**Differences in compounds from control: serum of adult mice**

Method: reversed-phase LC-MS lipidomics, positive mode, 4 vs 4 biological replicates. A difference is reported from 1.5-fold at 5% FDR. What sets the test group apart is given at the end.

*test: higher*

| name | factor | consistent replicates |
| --- | --- | --- |
| DG 40:8 | 2.9x | 4/4 |
| MG 22:6 | 2.6x | 4/4 |
| TG 64:12 | 2.4x | 4/4 |
| CE 22:6 | 2.3x | 4/4 |
| PC 42:7 | 2.1x | 4/4 |
| TG 58:8 | 2.1x | 4/4 |
| PC 38:6 | 2x | 4/4 |
| PC 42:8 | 2x | 4/4 |
| PC 42:6 | 2x | 4/4 |
| PC 40:6 | 1.9x | 4/4 |
| SM 18:1;O2/20:0 | 1.9x | 4/4 |
| TG 58:10 | 1.9x | 4/4 |
| SM 18:1;O2/22:0 | 1.9x | 4/4 |
| TG 60:10 | 1.9x | 4/4 |
| TG 62:11 | 1.8x | 4/4 |
| SM 18:1;O2/22:1 | 1.8x | 4/4 |
| TG 56:7 | 1.8x | 4/4 |
| DG 40:7 | 1.7x | 4/4 |
| TG 62:14 | 1.7x | 4/4 |
| PC 40:7 | 1.7x | 4/4 |
| TG 58:9 | 1.7x | 4/4 |
| CE 18:2 | 1.6x | 4/4 |
| TG 58:7 | 1.6x | 4/4 |
| MG 18:0 | 1.6x | 4/4 |

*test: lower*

| molecule | factor | consistent replicates |
| --- | --- | --- |
| TG 44:2 | 10x | 4/4 |
| TG 44:3 | 8.5x | 3/3 |
| TG 42:1 | 6.2x | 4/4 |
| TG 52:1 | 5.7x | 4/4 |
| TG 46:1 | 5.3x | 4/4 |
| LPE 18:3 | 5.3x | 4/4 |
| TG 44:1 | 5.2x | 4/4 |
| PE 34:3 | 4.7x | 4/4 |
| DG 32:1 | 4.4x | 4/4 |
| TG 56:2 | 4.3x | 4/4 |
| DG 32:2 | 4.2x | 4/4 |
| TG 48:2 | 4x | 4/4 |
| TG 46:3 | 3.9x | 4/4 |
| TG 54:1 | 3.9x | 4/4 |
| TG 48:6 | 3.8x | 4/4 |
| TG 48:3 | 3.7x | 4/4 |
| TG 50:0 | 3.5x | 4/4 |
| PC 44:10 | 3.5x | 4/4 |
| TG 46:2 | 3.4x | 4/4 |
| PC 36:5 | 3.3x | 4/4 |
| TG 48:1 | 3.2x | 4/4 |
| TG 48:7 | 3.2x | 4/4 |
| PE 36:1 | 3.1x | 4/4 |
| TG 50:4 | 3x | 4/4 |
| PC 44:11 | 2.9x | 4/4 |
| TG 50:5 | 2.9x | 4/4 |
| TG 50:6 | 2.8x | 4/4 |
| TG 50:3 | 2.7x | 4/4 |
| PC 42:3 | 2.7x | 4/4 |
| DG 34:3 | 2.5x | 4/4 |
| LPC 20:5 | 2.4x | 4/4 |
| PE 36:3 | 2.3x | 4/4 |
| PE 36:2 | 2.3x | 4/4 |
| PC 44:5 | 2.3x | 4/4 |
| TG 54:2 | 2.2x | 4/4 |
| TG 52:6 | 2.2x | 4/4 |
| TG 56:3 | 2.1x | 4/4 |
| TG 52:7 | 2.1x | 4/4 |
| TG 50:1 | 2.1x | 4/4 |
| LPE 18:2 | 1.9x | 4/4 |
| DG 34:1 | 1.8x | 4/4 |
| PC 44:6 | 1.8x | 4/4 |
| PC 44:4 | 1.8x | 4/4 |
| PE 34:2 | 1.7x | 4/4 |
| LPE 20:5 | 1.7x | 4/4 |
| TG 50:2 | 1.7x | 4/4 |
| PC 40:2 | 1.6x | 4/4 |
| DG 36:1 | 1.6x | 4/4 |
| TG 54:3 | 1.6x | 4/4 |
| LPC 18:3 | 1.6x | 4/4 |
| PC 34:4 | 1.6x | 4/4 |
| PC 34:0 | 1.6x | 4/4 |

The comparison: fasted vs fed in TgL mice after tamoxifen. TgL control mice received tamoxifen and were either fed or fasted before serum collection. Lipids were measured by reversed-phase LC-MS in positive ion mode. These animals are the controls for an inducible leukemia inhibitory factor (LIF) cachexia model, so this comparison shows the normal effect of fasting on circulating lipids.

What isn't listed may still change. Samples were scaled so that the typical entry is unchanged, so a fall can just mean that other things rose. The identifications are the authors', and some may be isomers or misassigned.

Triglycerides with short chains and few double bonds (TG 42:1, TG 44:1 to 44:3, TG 46:1, TG 48:1) fall sharply with fasting; these species typically come from hepatic de novo lipogenesis. Species likely carrying docosahexaenoic acid rise, including DG 40:8, MG 22:6, CE 22:6, TG 64:12 and PC 38:6. Fed mice with induced LIF show part of this fasting-like shift.